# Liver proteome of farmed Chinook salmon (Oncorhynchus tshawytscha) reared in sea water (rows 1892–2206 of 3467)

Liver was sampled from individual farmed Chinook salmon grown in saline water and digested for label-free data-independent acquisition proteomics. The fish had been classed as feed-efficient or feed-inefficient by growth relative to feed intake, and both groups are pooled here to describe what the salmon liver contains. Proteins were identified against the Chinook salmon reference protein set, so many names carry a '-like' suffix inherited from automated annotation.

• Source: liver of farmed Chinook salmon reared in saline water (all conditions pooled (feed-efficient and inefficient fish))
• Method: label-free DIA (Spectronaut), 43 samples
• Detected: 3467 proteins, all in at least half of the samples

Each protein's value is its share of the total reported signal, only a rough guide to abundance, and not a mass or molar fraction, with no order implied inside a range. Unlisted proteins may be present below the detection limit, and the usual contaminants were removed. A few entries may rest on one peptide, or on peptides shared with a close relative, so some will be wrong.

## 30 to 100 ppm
• ADP-ribosylation factor-like protein 1 (XP_024228735.1)
• coagulation factor XIII A chain-like (XP_024229257.1)
• thioredoxin-like (XP_024229289.1)
• gamma-aminobutyric acid receptor-associated protein-like (XP_024229516.1)
• splicing factor 1 isoform X1 (XP_024229568.1)
• RNA-binding protein 4.1-like isoform X3 (XP_024229575.1)
• thioredoxin domain-containing protein 5-like (XP_024229983.1)
• regulator of microtubule dynamics protein 1 (XP_024230462.1)
• ATP-dependent 6-phosphofructokinase, platelet type-like isoform X1 (XP_024230476.1)
• serine/arginine-rich splicing factor 6-like (XP_024231009.1)
• NSFL1 cofactor p47-like isoform X1 (XP_024231301.1)
• specifically androgen-regulated gene protein-like (XP_024231617.1)
• putative helicase mov-10-B.1 (XP_024232658.1)
• leukotriene A-4 hydrolase-like (XP_024232674.1)
• acyl-coenzyme A thioesterase 5-like isoform X2 (XP_024232686.1)
• prolyl endopeptidase-like (XP_024233389.1)
• unconventional myosin-VI-like (XP_024233567.1)
• GTP-binding protein Rheb-like (XP_024233645.1)
• rho GTPase-activating protein 18 isoform X1 (XP_024233679.1)
• inactive hydroxysteroid dehydrogenase-like protein 1 (XP_024234439.1)
• anamorsin-B (XP_024235046.1)
• carboxylesterase 5A-like isoform X1 (XP_024235089.1)
• nuclear pore complex protein Nup93 isoform X1 (XP_024235145.1)
• pro-cathepsin H-like (XP_024235276.1)
• calumenin-B-like (XP_024235336.1)
• zona pellucida sperm-binding protein 3-like (XP_024235392.1)
• selenoprotein O-like (XP_024235585.1)
• uncharacterized protein LOC112219451 isoform X1 (XP_024236472.1)
• 6-phosphofructo-2-kinase/fructose-2,6-bisphosphatase 4-like isoform X1 (XP_024236475.1)
• PDZ and LIM domain protein 7-like isoform X1 (XP_024236547.1)
• glycerol-3-phosphate acyltransferase 3-like (XP_024236586.1)
• serine/threonine-protein phosphatase 2B catalytic subunit gamma isoform-like isoform X1 (XP_024236695.1)
• pyridoxal phosphate phosphatase-like (XP_024236968.1)
• signal recognition particle 19 kDa protein (XP_024237148.1)
• histidine triad nucleotide-binding protein 1 (XP_024237232.1)
• nucleolysin TIA-1-like isoform X1 (XP_024237812.1)
• mitochondrial fission process protein 1-like isoform X1 (XP_024238093.1)
• FACT complex subunit SSRP1-like (XP_024238736.1)
• mesencephalic astrocyte-derived neurotrophic factor-like (XP_024240455.1)
• vesicle-associated membrane protein-associated protein B-like isoform X1 (XP_024240535.1)
• syntenin-1-like (XP_024240938.1)
• transmembrane 9 superfamily member 4-like (XP_024240942.1)
• aromatic-L-amino-acid decarboxylase-like (XP_024241369.1)
• uncharacterized protein LOC112222930 isoform X1 (XP_024241565.1)
• protein transport protein Sec24C-like (XP_024242025.1)
• nucleolar and coiled-body phosphoprotein 1-like (XP_024242103.1)
• bifunctional 3'-phosphoadenosine 5'-phosphosulfate synthase 2-like (XP_024242221.1)
• alanyl-tRNA editing protein Aarsd1 isoform X1 (XP_024242376.1)
• syntaxin-4-like (XP_024242461.1)
• 60S ribosomal protein L19 (XP_024242738.1)
• glycerol-3-phosphate acyltransferase 1, mitochondrial (XP_024242739.1)
• eukaryotic translation initiation factor 3 subunit L-like (XP_024242962.1)
• calcium/calmodulin-dependent protein kinase type II subunit gamma-like isoform X3 (XP_024243568.1)
• collagen alpha-2(VI) chain (XP_024244274.1)
• NADH dehydrogenase [ubiquinone] flavoprotein 3, mitochondrial-like (XP_024244833.1)
• UDP-glucuronosyltransferase-like (XP_024244971.1)
• hemoglobin subunit alpha (XP_024246097.1)
• cAMP-dependent protein kinase catalytic subunit alpha isoform X1 (XP_024246350.1)
• platelet-activating factor acetylhydrolase IB subunit gamma-like isoform X1 (XP_024246544.1)
• coatomer subunit alpha-like (XP_024247007.1)
• exosome complex component RRP41-like (XP_024247189.1)
• target of EGR1 protein 1-like (XP_024247383.1)
• translation initiation factor eIF-2B subunit gamma-like (XP_024247405.1)
• ATP-dependent RNA helicase A isoform X1 (XP_024247448.1)
• serotransferrin isoform X1 (XP_024247556.1)
• aspartyl/asparaginyl beta-hydroxylase-like (XP_024247569.1)
• ATP-binding cassette sub-family D member 1-like (XP_024247732.1)
• putative glycerol kinase 5 (XP_024247867.1)
• ATP-dependent Clp protease ATP-binding subunit clpX-like, mitochondrial (XP_024248140.1)
• polypyrimidine tract-binding protein 2-like, partial (XP_024248177.1)
• NADH dehydrogenase [ubiquinone] 1 beta subcomplex subunit 4-like (XP_024248212.1)
• 60S ribosomal protein L22-like 1 (XP_024248245.1)
• UDP-glucuronosyltransferase 2A1-like (XP_024248829.1)
• cytochrome b5-like (XP_024248907.1)
• H/ACA ribonucleoprotein complex subunit 2-like protein (XP_024248981.1)
• nucleoside diphosphate-linked moiety X motif 17-like isoform X1 (XP_024249615.1)
• non-histone chromosomal protein HMG-14-like (XP_024249819.1)
• matrin-3-like isoform X1 (XP_024250461.1)
• fucolectin-6-like (XP_024250709.1)
• ATP-binding cassette sub-family B member 7, mitochondrial-like (XP_024250988.1)
• phosphatidylinositide phosphatase SAC1-B isoform X1 (XP_024250998.1)
• casein kinase II subunit alpha isoform X1 (XP_024251156.1)
• thyroid hormone receptor-associated protein 3-like isoform X1 (XP_024251239.1)
• ATP-binding cassette sub-family F member 1-like (XP_024251288.1)
• asparagine synthetase [glutamine-hydrolyzing] (XP_024251315.1)
• RNA-binding protein 8A-like isoform X1 (XP_024251328.1)
• hepatoma-derived growth factor-like (XP_024251456.1)
• nudC domain-containing protein 1 isoform X1 (XP_024252032.1)
• peroxiredoxin-1-like (XP_024252171.1)
• E3 ubiquitin/ISG15 ligase TRIM25-like isoform X2 (XP_024252350.1)
• protein kinase C alpha type-like (XP_024252367.1)
• spectrin alpha chain, non-erythrocytic 1-like (XP_024252773.1)
• transportin-1 (XP_024253060.1)
• apoptosis-associated speck-like protein containing a CARD (XP_024253285.1)
• V-type proton ATPase catalytic subunit A-like (XP_024253615.1)
• adenylosuccinate synthetase isozyme 2-like (XP_024253783.1)
• fatty acid-binding protein, intestinal-like (XP_024254155.1)
• oxysterol-binding protein 1-like isoform X3 (XP_024254326.1)
• high choriolytic enzyme 1-like (XP_024254843.1)
• leucine-rich repeat-containing protein 47-like (XP_024255351.1)
• ubiquitin conjugation factor E4 B-like isoform X1 (XP_024255499.1)
• glutathione synthetase-like (XP_024255563.1)
• dnaJ homolog subfamily C member 3-like (XP_024255720.1)
• rho-associated protein kinase 2-like isoform X1 (XP_024255939.1)
• protein RCC2 homolog (XP_024256238.1)
• uncharacterized protein LOC112233376 isoform X1 (XP_024256724.1)
• galactocerebrosidase isoform X1 (XP_024256763.1)
• histone-lysine N-methyltransferase setd3-like isoform X1 (XP_024256769.1)
• NADPH:adrenodoxin oxidoreductase, mitochondrial isoform X1 (XP_024257190.1)
• isocitrate dehydrogenase (XP_024257342.1)
• glutaredoxin-1-like (XP_024257382.1)
• methylenetetrahydrofolate reductase-like (XP_024257544.1)
• inosine-5'-monophosphate dehydrogenase 1b-like isoform X1 (XP_024257600.1)
• putative butyrophilin subfamily 2 member A3 isoform X1 (XP_024257688.1)
• inositol monophosphatase 1-like isoform X2 (XP_024257955.1)
• ATP-binding cassette sub-family F member 2-like (XP_024257963.1)
• citramalyl-CoA lyase, mitochondrial (XP_024258481.1)
• complement C4-B-like (XP_024258759.1)
• pre-mRNA-processing-splicing factor 8-like (XP_024258782.1)
• THO complex subunit 4-like isoform X1 (XP_024259081.1)
• rho GDP-dissociation inhibitor 1-like isoform X1 (XP_024259096.1)
• proteasome subunit alpha type-1-like (XP_024259292.1)
• proteasome activator complex subunit 3-like (XP_024259391.1)
• tight junction protein ZO-1-like isoform X1 (XP_024259973.1)
• redox-regulatory protein FAM213A-like isoform X1 (XP_024260245.1)
• paraspeckle component 1-like (XP_024260303.1)
• serine/arginine-rich splicing factor 10-like (XP_024260317.1)
• serine/arginine-rich splicing factor 5 (XP_024260370.1)
• serine/threonine-protein kinase PAK 2-like (XP_024260454.1)
• AP-1 complex subunit sigma-2 (XP_024261089.1)
• EH domain-containing protein 2-like (XP_024261426.1)
• isoleucine--tRNA ligase, cytoplasmic-like (XP_024261551.1)
• beta-adrenergic receptor kinase 2 isoform X1 (XP_024261556.1)
• ER membrane protein complex subunit 1-like, partial (XP_024261615.1)
• lipopolysaccharide-responsive and beige-like anchor protein, partial (XP_024261684.1)
• aldehyde dehydrogenase family 2 member B4, mitochondrial-like (XP_024262045.1)
• brain-specific angiogenesis inhibitor 1-associated protein 2-like (XP_024262362.1)
• nicotinamide phosphoribosyltransferase-like (XP_024262618.1)
• protein ABHD16A-like isoform X1 (XP_024262694.1)
• acetyl-coenzyme A synthetase, cytoplasmic-like (XP_024262711.1)
• protein diaphanous homolog 1-like, partial (XP_024263066.1)
• sorting nexin-4 isoform X1 (XP_024263304.1)
• glycerol-3-phosphate dehydrogenase, mitochondrial-like (XP_024263405.1)
• perilipin-3-like (XP_024263429.1)
• catenin beta-1-like (XP_024263480.1)
• ethylmalonyl-CoA decarboxylase-like (XP_024263596.1)
• uncharacterized protein LOC112239356 (XP_024263598.1)
• soluble calcium-activated nucleotidase 1-like isoform X1 (XP_024263970.1)
• 40S ribosomal protein S27-like isoform X2 (XP_024264260.1)
• tripeptidyl-peptidase 2-like (XP_024264363.1)
• alpha-1,3/1,6-mannosyltransferase ALG2 (XP_024264414.1)
• tropomodulin-3-like (XP_024264571.1)
• acidic leucine-rich nuclear phosphoprotein 32 family member D-like (XP_024264575.1)
• anoctamin-10-like, partial (XP_024264826.1)
• isocitrate dehydrogenase (XP_024264942.1)
• membrane-associated progesterone receptor component 2-like (XP_024265077.1)
• lectin-like (XP_024265108.1)
• hemogen isoform X1 (XP_024265632.1)
• cytochrome P450 2F3-like (XP_024265897.1)
• gamma-adducin-like (XP_024265999.1)
• importin-5-like (XP_024266014.1)
• pyrroline-5-carboxylate reductase 1, mitochondrial-like (XP_024266914.1)
• von Willebrand factor A domain-containing protein 5A-like (XP_024267014.1)
• dnaJ homolog subfamily A member 1-like (XP_024267244.1)
• rho guanine nucleotide exchange factor 1-like, partial (XP_024267729.1)
• eukaryotic translation initiation factor 5-like (XP_024268309.1)
• beta-catenin-like protein 1 (XP_024268676.1)
• regulation of nuclear pre-mRNA domain-containing protein 1B-like (XP_024268677.1)
• 3'(2'),5'-bisphosphate nucleotidase 1-like (XP_024269177.1)
• THO complex subunit 4-like (XP_024269497.1)
• thioredoxin reductase 1, cytoplasmic-like (XP_024270263.1)
• nucleoside diphosphate kinase A-like isoform X1 (XP_024270511.1)
• GTP-binding protein SAR1b-like (XP_024270726.1)
• UBX domain-containing protein 4-like (XP_024270916.1)
• heme-binding protein 2-like (XP_024271052.1)
• cullin-2 isoform X1 (XP_024271076.1)
• clustered mitochondria protein homolog isoform X1 (XP_024271274.1)
• TAR DNA-binding protein 43-like (XP_024271496.1)
• ER membrane protein complex subunit 1 (XP_024272336.1)
• dnaJ homolog subfamily A member 4-like (XP_024272455.1)
• heme oxygenase-like (XP_024272541.1)
• dynein light chain 1, cytoplasmic (XP_024273531.1)
• ran-specific GTPase-activating protein (XP_024273587.1)
• complement component C7-like (XP_024273933.1)
• src substrate cortactin-like isoform X4 (XP_024274207.1)
• NADH dehydrogenase [ubiquinone] iron-sulfur protein 3, mitochondrial isoform X1 (XP_024274320.1)
• B-cadherin-like (XP_024274524.1)
• alpha-parvin-like (XP_024274609.1)
• cleavage and polyadenylation specificity factor subunit 5-like (XP_024274784.1)
• diphosphomevalonate decarboxylase-like (XP_024274805.1)
• HEAT repeat-containing protein 3-like (XP_024274955.1)
• 5-hydroxyisourate hydrolase-like (XP_024275298.1)
• 60S ribosomal protein L5 (XP_024275318.1)
• creatine kinase B-type-like (XP_024275375.1)
• serine/threonine-protein phosphatase 2A 56 kDa regulatory subunit alpha isoform-like (XP_024275482.1)
• 14-3-3 protein zeta-like (XP_024275534.1)
• V-type proton ATPase subunit D (XP_024276419.1)
• WD repeat-containing protein 18 (XP_024276876.1)
• U6 snRNA-associated Sm-like protein LSm4 (XP_024276896.1)
• NADH dehydrogenase [ubiquinone] 1 alpha subcomplex subunit 7 (XP_024276933.1)
• ras-related protein Rab-8A (XP_024277014.1)
• putative hydroxypyruvate isomerase (XP_024277948.1)
• non-specific lipid-transfer protein-like (XP_024278044.1)
• sec1 family domain-containing protein 2-like (XP_024278339.1)
• NADH dehydrogenase [ubiquinone] 1 beta subcomplex subunit 5, mitochondrial (XP_024278634.1)
• rab GTPase-activating protein 1-like (XP_024278756.1)
• zinc transporter 7 (XP_024278784.1)
• RNA 3'-terminal phosphate cyclase (XP_024278795.1)
• scaffold attachment factor B2-like isoform X1 (XP_024278995.1)
• SUMO-activating enzyme subunit 2 (XP_024279117.1)
• 1-phosphatidylinositol 4,5-bisphosphate phosphodiesterase gamma-2 (XP_024279185.1)
• 26S proteasome non-ATPase regulatory subunit 7-like (XP_024279492.1)
• nuclear pore complex protein Nup205 (XP_024279660.1)
• CCR4-NOT transcription complex subunit 1 isoform X1 (XP_024279698.1)
• F-actin-capping protein subunit alpha-2-like (XP_024279856.1)
• SEC23-interacting protein-like isoform X1 (XP_024280179.1)
• thioredoxin-dependent peroxide reductase, mitochondrial-like (XP_024280216.1)
• monoacylglycerol lipase ABHD12-like isoform X1 (XP_024280377.1)
• insulin-degrading enzyme-like (XP_024280418.1)
• aminopeptidase N-like, partial (XP_024281008.1)
• protein transport protein Sec31A-like, partial (XP_024281284.1)
• thymosin beta-11 (XP_024281479.1)
• 26S proteasome non-ATPase regulatory subunit 14 (XP_024281489.1)
• signal transducer and activator of transcription 1-alpha/beta-like isoform X1 (XP_024281528.1)
• basic leucine zipper and W2 domain-containing protein 1-A-like isoform X1 (XP_024281908.1)
• ubiquinol-cytochrome-c reductase complex assembly factor 1 (XP_024282164.1)
• ADP-ribosylation factor-like protein 8B-A (XP_024282374.1)
• proliferation-associated protein 2G4-like (XP_024283099.1)
• citrate synthase, mitochondrial-like isoform X1 (XP_024283311.1)
• synaptophysin-like protein 1 isoform X1 (XP_024283623.1)
• ankyrin-3-like isoform X1 (XP_024283949.1)
• heterogeneous nuclear ribonucleoprotein U-like protein 1, partial (XP_024284430.1)
• transforming growth factor-beta-induced protein ig-h3-like isoform X1 (XP_024284463.1)
• tetratricopeptide repeat protein 9C-like (XP_024284545.1)
• pre-mRNA-processing factor 39-like isoform X1 (XP_024284548.1)
• macrophage migration inhibitory factor-like (XP_024284871.1)
• WD40 repeat-containing protein SMU1 (XP_024285194.1)
• ribokinase isoform X1 (XP_024285451.1)
• CAAX prenyl protease 1 homolog (XP_024285530.1)
• cell cycle control protein 50A-like (XP_024285645.1)
• histone deacetylase 1 (XP_024285705.1)
• eukaryotic translation initiation factor 2 subunit 1-like (XP_024286205.1)
• elongation of very long chain fatty acids protein 5-like (XP_024286324.1)
• cytoplasmic FMR1-interacting protein 2-like (XP_024286368.1)
• mitochondrial pyruvate carrier 1 (XP_024286470.1)
• C-type lectin domain family 4 member K-like (XP_024286477.1)
• uncharacterized protein LOC112257189 (XP_024286505.1)
• annexin A3-like (XP_024286697.1)
• serine/arginine-rich splicing factor 9-like (XP_024286972.1)
• voltage-dependent anion-selective channel protein 2-like (XP_024287915.1)
• 6-phosphogluconolactonase (XP_024288604.1)
• NEDD8-conjugating enzyme Ubc12 (XP_024288793.1)
• aconitate hydratase, mitochondrial-like (XP_024288887.1)
• peptidyl-prolyl cis-trans isomerase FKBP10 (XP_024288921.1)
• dnaJ homolog subfamily C member 7 isoform X1 (XP_024288930.1)
• coiled-coil domain-containing protein 134-like (XP_024289080.1)
• aconitate hydratase, mitochondrial-like (XP_024289168.1)
• serine/threonine-protein phosphatase alpha-2 isoform-like (XP_024289435.1)
• 3 beta-hydroxysteroid dehydrogenase type 7-like (XP_024289565.1)
• cingulin-like (XP_024290023.1)
• heterogeneous nuclear ribonucleoprotein C-like isoform X1 (XP_024290246.1)
• phospholipase A-2-activating protein-like (XP_024290557.1)
• perilipin-2-like (XP_024290572.1)
• serine/threonine-protein kinase PRP4 homolog isoform X1 (XP_024290828.1)
• UDP-N-acetylglucosamine/UDP-glucose/GDP-mannose transporter-like (XP_024290932.1)
• laminin subunit gamma-1-like (XP_024291330.1)
• proteasome subunit alpha type-7-like (XP_024291548.1)
• splicing factor 3A subunit 2-like (XP_024291968.1)
• cold-inducible RNA-binding protein B-like isoform X1 (XP_024291978.1)
• eukaryotic translation initiation factor 4E-like (XP_024292930.1)
• low density lipoprotein receptor adapter protein 1-B-like (XP_024293280.1)
• arylsulfatase D-like isoform X1 (XP_024293612.1)
• L-2-hydroxyglutarate dehydrogenase, mitochondrial (XP_024293636.1)
• endoplasmic reticulum aminopeptidase 1-like (XP_024293907.1)
• glycine-rich RNA-binding protein GRP1A-like (XP_024293952.1)
• leucyl-cystinyl aminopeptidase-like isoform X1 (XP_024294341.1)
• GTPase-activating protein and VPS9 domain-containing protein 1-like isoform X1 (XP_024294645.1)
• sarcoplasmic/endoplasmic reticulum calcium ATPase 2-like isoform X1 (XP_024294788.1)
• mitochondrial-processing peptidase subunit alpha-like (XP_024294873.1)
• guanine nucleotide-binding protein G(i) subunit alpha-1 (XP_024295273.1)
• structural maintenance of chromosomes protein 3-like (XP_024295371.1)
• neuronal-specific septin-3-like isoform X1 (XP_024296509.1)
• casein kinase II subunit alpha-like isoform X1 (XP_024296643.1)
• protein argonaute-2-like isoform X3 (XP_024296675.1)
• cytochrome b-c1 complex subunit 7-like (XP_024296687.1)
• gasdermin-E-like isoform X4 (XP_024296761.1)
• tumor protein D52-like isoform X1 (XP_024296809.1)
• mitochondrial import receptor subunit TOM7 homolog (XP_024296845.1)
• asialoglycoprotein receptor 1-like (XP_024297436.1)
• proteasome subunit beta type-2-like (XP_024297534.1)
• helicase SKI2W-like (XP_024297581.1)
• exportin-1 (XP_024298059.1)
• complement factor B-like (XP_024298084.1)
• SUMO-activating enzyme subunit 1-like isoform X1 (XP_024298223.1)
• spartin-like isoform X1 (XP_024298474.1)
• vacuole membrane protein 1-like (XP_024298764.1)
• vasodilator-stimulated phosphoprotein-like isoform X2 (XP_024298855.1)
• von Willebrand factor A domain-containing protein 5A-like (XP_024299037.1)
• integrin-linked protein kinase (XP_024299042.1)
• sushi domain-containing protein 2-like (XP_024299471.1)
• retinol dehydrogenase 7-like (XP_024299681.1)

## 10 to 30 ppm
• perilipin-2-like isoform X2 (XP_024229480.1)
• uncharacterized protein LOC112216780 isoform X1 (XP_024232607.1)
• enhancer of mRNA-decapping protein 4-like isoform X1 (XP_024235180.1)
• angiotensinogen (XP_024243918.1)
• eukaryotic translation initiation factor 5A-1-like isoform X1 (XP_024248246.1)
• apical endosomal glycoprotein-like isoform X1 (XP_024256893.1)
• myosin light chain kinase, smooth muscle-like isoform X1 (XP_024257910.1)
• cAMP-regulated phosphoprotein 19-like (XP_024261677.1)
• beta,beta-carotene 15,15'-dioxygenase-like isoform X1 (XP_024274621.1)
• eukaryotic translation initiation factor 5-like (XP_024292975.1)
• rho GTPase-activating protein 35-like isoform X1 (XP_024297890.1)
• cytoplasmic phosphatidylinositol transfer protein 1-like isoform X1 (XP_024297917.1)
• tapasin-related protein-like (XP_024298016.1)
• phosphoserine phosphatase-like (XP_024298580.1)